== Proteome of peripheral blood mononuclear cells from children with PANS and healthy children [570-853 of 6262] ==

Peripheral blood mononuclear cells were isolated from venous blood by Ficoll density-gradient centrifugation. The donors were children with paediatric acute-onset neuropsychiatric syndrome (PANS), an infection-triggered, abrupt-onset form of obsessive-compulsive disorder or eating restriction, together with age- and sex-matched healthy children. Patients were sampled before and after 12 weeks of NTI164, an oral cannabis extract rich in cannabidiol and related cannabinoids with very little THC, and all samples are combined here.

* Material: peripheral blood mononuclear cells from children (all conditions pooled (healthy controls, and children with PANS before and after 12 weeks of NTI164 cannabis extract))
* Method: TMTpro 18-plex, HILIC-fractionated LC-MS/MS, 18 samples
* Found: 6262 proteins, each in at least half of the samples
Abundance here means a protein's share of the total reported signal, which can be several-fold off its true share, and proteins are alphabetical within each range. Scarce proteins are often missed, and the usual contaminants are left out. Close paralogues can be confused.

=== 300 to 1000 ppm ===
{"gene": "ACAP2", "accession": "Q15057", "protein_name": "Arf-GAP with coiled-coil, ANK repeat and PH domain-containing protein 2"}
{"gene": "ACAT1", "accession": "P24752", "protein_name": "Acetyl-CoA acetyltransferase, mitochondrial"}
{"gene": "ACTR2", "accession": "P61160", "protein_name": "Actin-related protein 2"}
{"gene": "ADD3", "accession": "Q9UEY8", "protein_name": "Gamma-adducin"}
{"gene": "ADSS2", "accession": "P30520", "protein_name": "Adenylosuccinate synthetase isozyme 2"}
{"gene": "AFG3L2", "accession": "Q9Y4W6", "protein_name": "Mitochondrial inner membrane m-AAA protease component AFG3L2"}
{"gene": "AGL", "accession": "P35573", "protein_name": "Glycogen debranching enzyme"}
{"gene": "AK1", "accession": "P00568", "protein_name": "Adenylate kinase isoenzyme 1"}
{"gene": "AKAP13", "accession": "Q12802", "protein_name": "A-kinase anchor protein 13"}
{"gene": "AKR1A1", "accession": "P14550", "protein_name": "Aldo-keto reductase family 1 member A1"}
{"gene": "AKR1B1", "accession": "P15121", "protein_name": "Aldo-keto reductase family 1 member B1"}
{"gene": "AKR7A2", "accession": "O43488", "protein_name": "Aflatoxin B1 aldehyde reductase member 2"}
{"gene": "ALDH2", "accession": "P05091", "protein_name": "Aldehyde dehydrogenase, mitochondrial"}
{"gene": "ALDOC", "accession": "P09972", "protein_name": "Fructose-bisphosphate aldolase C"}
{"gene": "ANKRD44", "accession": "Q8N8A2", "protein_name": "Serine/threonine-protein phosphatase 6 regulatory ankyrin repeat subunit B"}
{"gene": "AP1B1", "accession": "Q10567", "protein_name": "AP-1 complex subunit beta-1"}
{"gene": "AP1M1", "accession": "Q9BXS5", "protein_name": "AP-1 complex subunit mu-1"}
{"gene": "AP2M1", "accession": "Q96CW1", "protein_name": "AP-2 complex subunit mu"}
{"gene": "AP3D1", "accession": "O14617", "protein_name": "AP-3 complex subunit delta-1"}
{"gene": "APAF1", "accession": "O14727", "protein_name": "Apoptotic protease-activating factor 1"}
{"gene": "APEH", "accession": "P13798", "protein_name": "Acylamino-acid-releasing enzyme"}
{"gene": "APEX1", "accession": "P27695", "protein_name": "DNA repair nuclease/redox regulator APEX1"}
{"gene": "APMAP", "accession": "Q9HDC9", "protein_name": "Adipocyte plasma membrane-associated protein"}
{"gene": "APOA4", "accession": "P06727", "protein_name": "Apolipoprotein A-IV"}
{"gene": "ARFGEF1", "accession": "Q9Y6D6", "protein_name": "Brefeldin A-inhibited guanine nucleotide-exchange protein 1"}
{"gene": "ARHGAP1", "accession": "Q07960", "protein_name": "Rho GTPase-activating protein 1"}
{"gene": "ARHGAP30", "accession": "Q7Z6I6", "protein_name": "Rho GTPase-activating protein 30"}
{"gene": "ARHGAP4", "accession": "P98171", "protein_name": "Rho GTPase-activating protein 4"}
{"gene": "ARHGDIA", "accession": "P52565", "protein_name": "Rho GDP-dissociation inhibitor 1"}
{"gene": "ARHGEF18", "accession": "Q6ZSZ5", "protein_name": "Rho guanine nucleotide exchange factor 18"}
{"gene": "ARPC4", "accession": "P59998", "protein_name": "Actin-related protein 2/3 complex subunit 4"}
{"gene": "ASAH1", "accession": "Q13510", "protein_name": "Acid ceramidase"}
{"gene": "ATAD3A", "accession": "Q9NVI7", "protein_name": "ATPase family AAA domain-containing protein 3A"}
{"gene": "ATL3", "accession": "Q6DD88", "protein_name": "Atlastin-3"}
{"gene": "ATP5IF1", "accession": "Q9UII2", "protein_name": "ATPase inhibitor, mitochondrial"}
{"gene": "ATP5PD", "accession": "O75947", "protein_name": "ATP synthase peripheral stalk subunit d, mitochondrial"}
{"gene": "ATP5PO", "accession": "P48047", "protein_name": "ATP synthase peripheral stalk subunit OSCP, mitochondrial"}
{"gene": "ATP6V1A", "accession": "P38606", "protein_name": "V-type proton ATPase catalytic subunit A"}
{"gene": "ATP8A1", "accession": "Q9Y2Q0", "protein_name": "Phospholipid-transporting ATPase IA"}
{"gene": "BASP1", "accession": "P80723", "protein_name": "Brain acid soluble protein 1"}
{"gene": "BAZ1B", "accession": "Q9UIG0", "protein_name": "Tyrosine-protein kinase BAZ1B"}
{"gene": "BCLAF1", "accession": "Q9NYF8", "protein_name": "Bcl-2-associated transcription factor 1"}
{"gene": "BLMH", "accession": "Q13867", "protein_name": "Bleomycin hydrolase"}
{"gene": "BLVRA", "accession": "P53004", "protein_name": "Biliverdin reductase A"}
{"gene": "BUB3", "accession": "O43684", "protein_name": "Mitotic checkpoint protein BUB3"}
{"gene": "BZW1", "accession": "Q7L1Q6", "protein_name": "eIF5-mimic protein 2"}
{"gene": "BZW2", "accession": "Q9Y6E2", "protein_name": "eIF5-mimic protein 1"}
{"gene": "C4B/C4A", "accession": "P0C0L5", "protein_name": "Complement C4-B"}
{"gene": "CAB39", "accession": "Q9Y376", "protein_name": "Calcium-binding protein 39"}
{"gene": "CACYBP", "accession": "Q9HB71", "protein_name": "Calcyclin-binding protein"}
{"gene": "CALU", "accession": "O43852", "protein_name": "Calumenin"}
{"gene": "CARS1", "accession": "P49589", "protein_name": "Cysteine--tRNA ligase, cytoplasmic"}
{"gene": "CBR1", "accession": "P16152", "protein_name": "Carbonyl reductase [NADPH] 1"}
{"gene": "CBX3", "accession": "Q13185", "protein_name": "Chromobox protein homolog 3"}
{"gene": "CD36", "accession": "P16671", "protein_name": "Platelet glycoprotein 4"}
{"gene": "CD47", "accession": "Q08722", "protein_name": "Leukocyte surface antigen CD47"}
{"gene": "CDC42BPB", "accession": "Q9Y5S2", "protein_name": "Serine/threonine-protein kinase MRCK beta"}
{"gene": "CDC5L", "accession": "Q99459", "protein_name": "Cell division cycle 5-like protein"}
{"gene": "CES1", "accession": "P23141", "protein_name": "Liver carboxylesterase 1"}
{"gene": "CHMP4B", "accession": "Q9H444", "protein_name": "Charged multivesicular body protein 4b"}
{"gene": "CKAP4", "accession": "Q07065", "protein_name": "Cytoskeleton-associated protein 4"}
{"gene": "CLC", "accession": "Q05315", "protein_name": "Galectin-10"}
{"gene": "CLTA", "accession": "P09496", "protein_name": "Clathrin light chain A"}
{"gene": "CLTB", "accession": "P09497", "protein_name": "Clathrin light chain B"}
{"gene": "CLU", "accession": "P10909", "protein_name": "Clusterin"}
{"gene": "CNN2", "accession": "Q99439", "protein_name": "Calponin-2"}
{"gene": "COPS4", "accession": "Q9BT78", "protein_name": "COP9 signalosome complex subunit 4"}
{"gene": "CSDE1", "accession": "O75534", "protein_name": "Cold shock domain-containing protein E1"}
{"gene": "CSE1L", "accession": "P55060", "protein_name": "Exportin-2"}
{"gene": "CSK", "accession": "P41240", "protein_name": "Tyrosine-protein kinase CSK"}
{"gene": "CUL3", "accession": "Q13618", "protein_name": "Cullin-3"}
{"gene": "CUL4B", "accession": "Q13620", "protein_name": "Cullin-4B"}
{"gene": "CYRIB", "accession": "Q9NUQ9", "protein_name": "CYFIP-related Rac1 interactor B"}
{"gene": "DBNL", "accession": "Q9UJU6", "protein_name": "Drebrin-like protein"}
{"gene": "DDOST", "accession": "P39656", "protein_name": "Dolichyl-diphosphooligosaccharide--protein glycosyltransferase 48 kDa subunit"}
{"gene": "DDX18", "accession": "Q9NVP1", "protein_name": "ATP-dependent RNA helicase DDX18"}
{"gene": "DDX19A", "accession": "Q9NUU7", "protein_name": "ATP-dependent RNA helicase DDX19A"}
{"gene": "DDX21", "accession": "Q9NR30", "protein_name": "Nucleolar RNA helicase 2"}
{"gene": "DDX23", "accession": "Q9BUQ8", "protein_name": "Probable ATP-dependent RNA helicase DDX23"}
{"gene": "DDX42", "accession": "Q86XP3", "protein_name": "ATP-dependent RNA helicase DDX42"}
{"gene": "DEF6", "accession": "Q9H4E7", "protein_name": "Differentially expressed in FDCP 6 homolog"}
{"gene": "DGKA", "accession": "P23743", "protein_name": "Diacylglycerol kinase alpha"}
{"gene": "DKC1", "accession": "O60832", "protein_name": "H/ACA ribonucleoprotein complex subunit DKC1"}
{"gene": "DLST", "accession": "P36957", "protein_name": "Dihydrolipoyllysine-residue succinyltransferase component of 2-oxoglutarate dehydrogenase complex, mitochondrial"}
{"gene": "DNAJB1", "accession": "P25685", "protein_name": "DnaJ homolog subfamily B member 1"}
{"gene": "DNAJC7", "accession": "Q99615", "protein_name": "DnaJ homolog subfamily C member 7"}
{"gene": "DYNC1LI1", "accession": "Q9Y6G9", "protein_name": "Cytoplasmic dynein 1 light intermediate chain 1"}
{"gene": "ECH1", "accession": "Q13011", "protein_name": "Delta(3,5)-Delta(2,4)-dienoyl-CoA isomerase, mitochondrial"}
{"gene": "ECHS1", "accession": "P30084", "protein_name": "Enoyl-CoA hydratase, mitochondrial"}
{"gene": "ECPAS", "accession": "Q5VYK3", "protein_name": "Proteasome adapter and scaffold protein ECM29"}
{"gene": "EHD1", "accession": "Q9H4M9", "protein_name": "EH domain-containing protein 1"}
{"gene": "EIF2S2", "accession": "P20042", "protein_name": "Eukaryotic translation initiation factor 2 subunit 2"}
{"gene": "EIF2S3/EIF2S3B", "accession": "P41091", "protein_name": "Eukaryotic translation initiation factor 2 subunit 3"}
{"gene": "EIF4A3", "accession": "P38919", "protein_name": "Eukaryotic initiation factor 4A-III"}
{"gene": "EIF4B", "accession": "P23588", "protein_name": "Eukaryotic translation initiation factor 4B"}
{"gene": "ELAVL1", "accession": "Q15717", "protein_name": "ELAV-like protein 1"}
{"gene": "ELMO1", "accession": "Q92556", "protein_name": "Engulfment and cell motility protein 1"}
{"gene": "EML4", "accession": "Q9HC35", "protein_name": "Echinoderm microtubule-associated protein-like 4"}
{"gene": "EPB41", "accession": "P11171", "protein_name": "Protein 4.1"}
{"gene": "ERBIN", "accession": "Q96RT1", "protein_name": "Erbin"}
{"gene": "ESYT2", "accession": "A0FGR8", "protein_name": "Extended synaptotagmin-2"}
{"gene": "ETF1", "accession": "P62495", "protein_name": "Eukaryotic peptide chain release factor subunit 1"}
{"gene": "ETFB", "accession": "P38117", "protein_name": "Electron transfer flavoprotein subunit beta"}
{"gene": "FAM114A2", "accession": "Q9NRY5", "protein_name": "Protein FAM114A2"}
{"gene": "FAM120A", "accession": "Q9NZB2", "protein_name": "Constitutive coactivator of PPAR-gamma-like protein 1"}
{"gene": "FBL", "accession": "P22087", "protein_name": "rRNA 2'-O-methyltransferase fibrillarin"}
{"gene": "FLOT1", "accession": "O75955", "protein_name": "Flotillin-1"}
{"gene": "FLOT2", "accession": "Q14254", "protein_name": "Flotillin-2"}
{"gene": "FNBP1", "accession": "A0A994J3U5", "protein_name": "Formin binding protein 1"}
{"gene": "FUBP1", "accession": "Q96AE4", "protein_name": "Far upstream element-binding protein 1"}
{"gene": "GAK", "accession": "O14976", "protein_name": "Cyclin-G-associated kinase"}
{"gene": "GAPVD1", "accession": "Q14C86", "protein_name": "GTPase-activating protein and VPS9 domain-containing protein 1"}
{"gene": "GART", "accession": "P22102", "protein_name": "Trifunctional purine biosynthetic protein adenosine-3"}
{"gene": "GATD3", "accession": "P0DPI2", "protein_name": "Glutamine amidotransferase-like class 1 domain-containing protein 3, mitochondrial"}
{"gene": "GLOD4", "accession": "Q9HC38", "protein_name": "Glyoxalase domain-containing protein 4"}
{"gene": "GMPS", "accession": "P49915", "protein_name": "GMP synthase [glutamine-hydrolyzing]"}
{"gene": "GNA13", "accession": "Q14344", "protein_name": "Guanine nucleotide-binding protein subunit alpha-13"}
{"gene": "GP1BA", "accession": "P07359", "protein_name": "Platelet glycoprotein Ib alpha chain"}
{"gene": "GP5", "accession": "P40197", "protein_name": "Platelet glycoprotein V"}
{"gene": "GRK2", "accession": "P25098", "protein_name": "Beta-adrenergic receptor kinase 1"}
{"gene": "GSS", "accession": "P48637", "protein_name": "Glutathione synthetase"}
{"gene": "GUSB", "accession": "P08236", "protein_name": "Beta-glucuronidase"}
{"gene": "H2BC21/H2BC11", "accession": "Q16778", "protein_name": "Histone H2B type 2-E"}
{"gene": "HADH", "accession": "Q16836", "protein_name": "Hydroxyacyl-coenzyme A dehydrogenase, mitochondrial"}
{"gene": "HDAC1", "accession": "Q13547", "protein_name": "Histone deacetylase 1"}
{"gene": "HMGN4", "accession": "O00479", "protein_name": "High mobility group nucleosome-binding domain-containing protein 4"}
{"gene": "HNRNPA1/HNRNPA1L3", "accession": "P09651", "protein_name": "Heterogeneous nuclear ribonucleoprotein A1"}
{"gene": "HNRNPL", "accession": "P14866", "protein_name": "Heterogeneous nuclear ribonucleoprotein L"}
{"gene": "HOOK3", "accession": "Q86VS8", "protein_name": "Protein Hook homolog 3"}
{"gene": "HP", "accession": "P00738", "protein_name": "Haptoglobin"}
{"gene": "HTT", "accession": "P42858", "protein_name": "Huntingtin"}
{"gene": "IGHG1", "accession": "P01857", "protein_name": "Immunoglobulin heavy constant gamma 1"}
{"gene": "IGHM", "accession": "P01871", "protein_name": "Immunoglobulin heavy constant mu"}
{"gene": "IRAG1", "accession": "Q9Y6F6", "protein_name": "Inositol 1,4,5-triphosphate receptor associated 1"}
{"gene": "IST1", "accession": "P53990", "protein_name": "IST1 homolog"}
{"gene": "ITIH4", "accession": "Q14624", "protein_name": "Inter-alpha-trypsin inhibitor heavy chain H4"}
{"gene": "ITSN2", "accession": "Q9NZM3", "protein_name": "Intersectin-2"}
{"gene": "KIF13B", "accession": "Q9NQT8", "protein_name": "Kinesin-like protein KIF13B"}
{"gene": "KIF2A", "accession": "O00139", "protein_name": "Kinesin-like protein KIF2A"}
{"gene": "LCP2", "accession": "Q13094", "protein_name": "Lymphocyte cytosolic protein 2"}
{"gene": "LGALS1", "accession": "P09382", "protein_name": "Galectin-1"}
{"gene": "LMAN1", "accession": "P49257", "protein_name": "Protein ERGIC-53"}
{"gene": "LTF", "accession": "P02788", "protein_name": "Lactotransferrin"}
{"gene": "LYN", "accession": "P07948", "protein_name": "Tyrosine-protein kinase Lyn"}
{"gene": "LYZ", "accession": "P61626", "protein_name": "Lysozyme C"}
{"gene": "MAGED2", "accession": "Q9UNF1", "protein_name": "Melanoma-associated antigen D2"}
{"gene": "MAPKAPK2", "accession": "P49137", "protein_name": "MAP kinase-activated protein kinase 2"}
{"gene": "MAPRE2", "accession": "Q15555", "protein_name": "Microtubule-associated protein RP/EB family member 2"}
{"gene": "MARS1", "accession": "P56192", "protein_name": "Methionine--tRNA ligase, cytoplasmic"}
{"gene": "ME2", "accession": "P23368", "protein_name": "NAD-dependent malic enzyme, mitochondrial"}
{"gene": "MIA3", "accession": "Q5JRA6", "protein_name": "Transport and Golgi organization protein 1 homolog"}
{"gene": "MICAL1", "accession": "Q8TDZ2", "protein_name": "[F-actin]-monooxygenase MICAL1"}
{"gene": "MTDH", "accession": "Q86UE4", "protein_name": "Protein LYRIC"}
{"gene": "MYO1C", "accession": "O00159", "protein_name": "Unconventional myosin-Ic"}
{"gene": "NAPA", "accession": "P54920", "protein_name": "Alpha-soluble NSF attachment protein"}
{"gene": "NARS1", "accession": "O43776", "protein_name": "Asparagine--tRNA ligase, cytoplasmic"}
{"gene": "NCF2", "accession": "P19878", "protein_name": "Neutrophil cytosol factor 2"}
{"gene": "NCKAP1L", "accession": "P55160", "protein_name": "Nck-associated protein 1-like"}
{"gene": "NOP56", "accession": "O00567", "protein_name": "Nucleolar protein 56"}
{"gene": "NOP58", "accession": "Q9Y2X3", "protein_name": "Nucleolar protein 58"}
{"gene": "NUCB2", "accession": "P80303", "protein_name": "Nucleobindin-2"}
{"gene": "NUDC", "accession": "Q9Y266", "protein_name": "Nuclear migration protein nudC"}
{"gene": "NUP214", "accession": "P35658", "protein_name": "Nuclear pore complex protein Nup214"}
{"gene": "PACS1", "accession": "Q6VY07", "protein_name": "Phosphofurin acidic cluster sorting protein 1"}
{"gene": "PARVB", "accession": "Q9HBI1", "protein_name": "Beta-parvin"}
{"gene": "PDAP1", "accession": "Q13442", "protein_name": "28 kDa heat- and acid-stable phosphoprotein"}
{"gene": "PDCD10", "accession": "Q9BUL8", "protein_name": "Programmed cell death protein 10"}
{"gene": "PDLIM1", "accession": "O00151", "protein_name": "PDZ and LIM domain protein 1"}
{"gene": "PDLIM5", "accession": "Q96HC4", "protein_name": "PDZ and LIM domain protein 5"}
{"gene": "PDS5A", "accession": "Q29RF7", "protein_name": "Sister chromatid cohesion protein PDS5 homolog A"}
{"gene": "PFN1", "accession": "P07737", "protein_name": "Profilin-1"}
{"gene": "PGAM1", "accession": "P18669", "protein_name": "Phosphoglycerate mutase 1"}
{"gene": "PHB2", "accession": "Q99623", "protein_name": "Prohibitin-2"}
{"gene": "PITPNB", "accession": "P48739", "protein_name": "Phosphatidylinositol transfer protein beta isoform"}
{"gene": "PLAA", "accession": "Q9Y263", "protein_name": "Phospholipase A-2-activating protein"}
{"gene": "PLCB2", "accession": "Q00722", "protein_name": "1-phosphatidylinositol 4,5-bisphosphate phosphodiesterase beta-2"}
{"gene": "PLEK", "accession": "P08567", "protein_name": "Pleckstrin"}
{"gene": "PPIF", "accession": "P30405", "protein_name": "Peptidyl-prolyl cis-trans isomerase F, mitochondrial"}
{"gene": "PPP1CA", "accession": "P62136", "protein_name": "Serine/threonine-protein phosphatase PP1-alpha catalytic subunit"}
{"gene": "PPP1R9B", "accession": "Q96SB3", "protein_name": "Neurabin-2"}
{"gene": "PRF1", "accession": "P14222", "protein_name": "Perforin-1"}
{"gene": "PRKACB", "accession": "P22694", "protein_name": "cAMP-dependent protein kinase catalytic subunit beta"}
{"gene": "PRKG1", "accession": "Q13976", "protein_name": "cGMP-dependent protein kinase 1"}
{"gene": "PROS1", "accession": "P07225", "protein_name": "Vitamin K-dependent protein S"}
{"gene": "PRPF40A", "accession": "O75400", "protein_name": "Pre-mRNA-processing factor 40 homolog A"}
{"gene": "PRPF6", "accession": "O94906", "protein_name": "Pre-mRNA-processing factor 6"}
{"gene": "PSMA3", "accession": "P25788", "protein_name": "Proteasome subunit alpha type-3"}
{"gene": "PSMA4", "accession": "P25789", "protein_name": "Proteasome subunit alpha type-4"}
{"gene": "PSMA7", "accession": "O14818", "protein_name": "Proteasome subunit alpha type-7"}
{"gene": "PSMB8", "accession": "P28062", "protein_name": "Proteasome subunit beta type-8"}
{"gene": "PSMC1", "accession": "P62191", "protein_name": "26S proteasome regulatory subunit 4"}
{"gene": "PSMC5", "accession": "P62195", "protein_name": "26S proteasome regulatory subunit 8"}
{"gene": "PSMD6", "accession": "Q15008", "protein_name": "26S proteasome non-ATPase regulatory subunit 6"}
{"gene": "PTMA", "accession": "P06454", "protein_name": "Prothymosin alpha"}
{"gene": "PTPN1", "accession": "P18031", "protein_name": "Tyrosine-protein phosphatase non-receptor type 1"}
{"gene": "PTPN11", "accession": "Q06124", "protein_name": "Tyrosine-protein phosphatase non-receptor type 11"}
{"gene": "PTPN12", "accession": "Q05209", "protein_name": "Tyrosine-protein phosphatase non-receptor type 12"}
{"gene": "PUF60", "accession": "Q9UHX1", "protein_name": "Poly(U)-binding-splicing factor PUF60"}
{"gene": "QARS1", "accession": "P47897", "protein_name": "Glutamine--tRNA ligase"}
{"gene": "RAB14", "accession": "P61106", "protein_name": "Ras-related protein Rab-14"}
{"gene": "RAB3GAP2", "accession": "Q9H2M9", "protein_name": "Rab3 GTPase-activating protein non-catalytic subunit"}
{"gene": "RAB7A", "accession": "P51149", "protein_name": "Ras-related protein Rab-7a"}
{"gene": "RABEP1", "accession": "Q15276", "protein_name": "Rab GTPase-binding effector protein 1"}
{"gene": "RAC2", "accession": "P15153", "protein_name": "Ras-related C3 botulinum toxin substrate 2"}
{"gene": "RACK1", "accession": "P63244", "protein_name": "Small ribosomal subunit protein RACK1"}
{"gene": "RALY", "accession": "Q9UKM9", "protein_name": "RNA-binding protein Raly"}
{"gene": "RANBP1", "accession": "P43487", "protein_name": "Ran-specific GTPase-activating protein"}
{"gene": "RASAL3", "accession": "Q86YV0", "protein_name": "RAS protein activator like-3"}
{"gene": "RASGRP2", "accession": "Q7LDG7", "protein_name": "RAS guanyl-releasing protein 2"}
{"gene": "RBBP7", "accession": "Q16576", "protein_name": "Histone-binding protein RBBP7"}
{"gene": "RBM14", "accession": "Q96PK6", "protein_name": "RNA-binding protein 14"}
{"gene": "RBM25", "accession": "P49756", "protein_name": "RNA-binding protein 25"}
{"gene": "RBM39", "accession": "Q14498", "protein_name": "RNA-binding protein 39"}
{"gene": "RNPEP", "accession": "Q9H4A4", "protein_name": "Aminopeptidase B"}
{"gene": "RO60", "accession": "P10155", "protein_name": "RNA-binding protein RO60"}
{"gene": "RPL10A", "accession": "P62906", "protein_name": "Large ribosomal subunit protein uL1"}
{"gene": "RPL13", "accession": "P26373", "protein_name": "Large ribosomal subunit protein eL13"}
{"gene": "RPL15", "accession": "P61313", "protein_name": "Large ribosomal subunit protein eL15"}
{"gene": "RPL23A", "accession": "P62750", "protein_name": "Large ribosomal subunit protein uL23"}
{"gene": "RPL26", "accession": "P61254", "protein_name": "Large ribosomal subunit protein uL24"}
{"gene": "RPL35A", "accession": "P18077", "protein_name": "Large ribosomal subunit protein eL33"}
{"gene": "RPL5", "accession": "P46777", "protein_name": "Large ribosomal subunit protein uL18"}
{"gene": "RPS11", "accession": "P62280", "protein_name": "Small ribosomal subunit protein uS17"}
{"gene": "RPS16", "accession": "P62249", "protein_name": "Small ribosomal subunit protein uS9"}
{"gene": "RTCB", "accession": "Q9Y3I0", "protein_name": "RNA-splicing ligase RtcB homolog"}
{"gene": "RTN1", "accession": "Q16799", "protein_name": "Reticulon-1"}
{"gene": "S100A9", "accession": "P06702", "protein_name": "Protein S100-A9"}
{"gene": "SARNP", "accession": "P82979", "protein_name": "SAP domain-containing ribonucleoprotein"}
{"gene": "SART1", "accession": "O43290", "protein_name": "U4/U6.U5 tri-snRNP-associated protein 1"}
{"gene": "SCFD1", "accession": "Q8WVM8", "protein_name": "Sec1 family domain-containing protein 1"}
{"gene": "SEC23IP", "accession": "Q9Y6Y8", "protein_name": "SEC23-interacting protein"}
{"gene": "SELENBP1", "accession": "Q13228", "protein_name": "Methanethiol oxidase"}
{"gene": "SEPTIN7", "accession": "Q16181", "protein_name": "Septin-7"}
{"gene": "SERPINB9", "accession": "P50453", "protein_name": "Serpin B9"}
{"gene": "SERPINE1", "accession": "P05121", "protein_name": "Plasminogen activator inhibitor 1"}
{"gene": "SH3BP1", "accession": "Q9Y3L3", "protein_name": "SH3 domain-binding protein 1"}
{"gene": "SHMT2", "accession": "P34897", "protein_name": "Serine hydroxymethyltransferase, mitochondrial"}
{"gene": "SLMAP", "accession": "Q14BN4", "protein_name": "Sarcolemmal membrane-associated protein"}
{"gene": "SLTM", "accession": "Q9NWH9", "protein_name": "SAFB-like transcription modulator"}
{"gene": "SMARCA2", "accession": "P51531", "protein_name": "SWI/SNF-related matrix-associated actin-dependent regulator of chromatin subfamily A member 2"}
{"gene": "SRC", "accession": "P12931", "protein_name": "Proto-oncogene tyrosine-protein kinase Src"}
{"gene": "SRP14", "accession": "P37108", "protein_name": "Signal recognition particle 14 kDa protein"}
{"gene": "SRP72", "accession": "O76094", "protein_name": "Signal recognition particle subunit SRP72"}
{"gene": "SRSF7", "accession": "Q16629", "protein_name": "Serine/arginine-rich splicing factor 7"}
{"gene": "ST13", "accession": "P50502", "protein_name": "Hsc70-interacting protein"}
{"gene": "STRAP", "accession": "Q9Y3F4", "protein_name": "Serine-threonine kinase receptor-associated protein"}
{"gene": "STRN", "accession": "O43815", "protein_name": "Striatin"}
{"gene": "STT3B", "accession": "Q8TCJ2", "protein_name": "Dolichyl-diphosphooligosaccharide--protein glycosyltransferase subunit STT3B"}
{"gene": "SUCLA2", "accession": "Q9P2R7", "protein_name": "Succinate--CoA ligase [ADP-forming] subunit beta, mitochondrial"}
{"gene": "SUCLG2", "accession": "Q96I99", "protein_name": "Succinate--CoA ligase [GDP-forming] subunit beta, mitochondrial"}
{"gene": "SWAP70", "accession": "Q9UH65", "protein_name": "Switch-associated protein 70"}
{"gene": "TAF15", "accession": "Q92804", "protein_name": "TATA-binding protein-associated factor 2N"}
{"gene": "TAP2", "accession": "Q03519", "protein_name": "Antigen peptide transporter 2"}
{"gene": "TBCA", "accession": "O75347", "protein_name": "Tubulin-specific chaperone A"}
{"gene": "TFAM", "accession": "Q00059", "protein_name": "Transcription factor A, mitochondrial"}
{"gene": "TGFB1", "accession": "P01137", "protein_name": "Transforming growth factor beta-1 proprotein"}
{"gene": "THOC2", "accession": "Q8NI27", "protein_name": "THO complex subunit 2"}
{"gene": "TKFC", "accession": "Q3LXA3", "protein_name": "Triokinase/FMN cyclase"}
{"gene": "TMPO", "accession": "P42167", "protein_name": "Lamina-associated polypeptide 2, isoforms beta/gamma"}
{"gene": "TMX1", "accession": "Q9H3N1", "protein_name": "Thioredoxin-related transmembrane protein 1"}
{"gene": "TNIK", "accession": "Q9UKE5", "protein_name": "TRAF2 and NCK-interacting protein kinase"}
{"gene": "TNPO1", "accession": "Q92973", "protein_name": "Transportin-1"}
{"gene": "TOR1AIP1", "accession": "Q5JTV8", "protein_name": "Torsin-1A-interacting protein 1"}
{"gene": "TRIP12", "accession": "Q14669", "protein_name": "E3 ubiquitin-protein ligase TRIP12"}
{"gene": "TSN", "accession": "Q15631", "protein_name": "Translin"}
{"gene": "TUBA1B", "accession": "P68363", "protein_name": "Tubulin alpha-1B chain"}
{"gene": "U2AF2", "accession": "P26368", "protein_name": "Splicing factor U2AF 65 kDa subunit"}
{"gene": "UBE2L3", "accession": "P68036", "protein_name": "Ubiquitin-conjugating enzyme E2 L3"}
{"gene": "UNC45A", "accession": "Q9H3U1", "protein_name": "Protein unc-45 homolog A"}
{"gene": "UQCRB", "accession": "P14927", "protein_name": "Cytochrome b-c1 complex subunit 7"}
{"gene": "UQCRFS1/UQCRFS1P1", "accession": "P47985", "protein_name": "Cytochrome b-c1 complex subunit Rieske, mitochondrial"}
{"gene": "USP14", "accession": "P54578", "protein_name": "Ubiquitin carboxyl-terminal hydrolase 14"}
{"gene": "USP24", "accession": "Q9UPU5", "protein_name": "Ubiquitin carboxyl-terminal hydrolase 24"}
{"gene": "VDAC2", "accession": "P45880", "protein_name": "Non-selective voltage-gated ion channel VDAC2"}
{"gene": "VPS35", "accession": "Q96QK1", "protein_name": "Vacuolar protein sorting-associated protein 35"}
{"gene": "WARS1", "accession": "P23381", "protein_name": "Tryptophan--tRNA ligase, cytoplasmic"}
{"gene": "WAS", "accession": "P42768", "protein_name": "Actin nucleation-promoting factor WAS"}
{"gene": "WASHC2C", "accession": "Q9Y4E1", "protein_name": "WASH complex subunit 2C"}
{"gene": "WNK1", "accession": "Q9H4A3", "protein_name": "Serine/threonine-protein kinase WNK1"}
{"gene": "XPO1", "accession": "O14980", "protein_name": "Exportin-1"}
{"gene": "XPO7", "accession": "Q9UIA9", "protein_name": "Exportin-7"}
{"gene": "XRN2", "accession": "Q9H0D6", "protein_name": "5'-3' exoribonuclease 2"}
{"gene": "ZAP70", "accession": "P43403", "protein_name": "Tyrosine-protein kinase ZAP-70"}
{"gene": "ZC3HAV1", "accession": "Q7Z2W4", "protein_name": "Zinc finger CCCH-type antiviral protein 1"}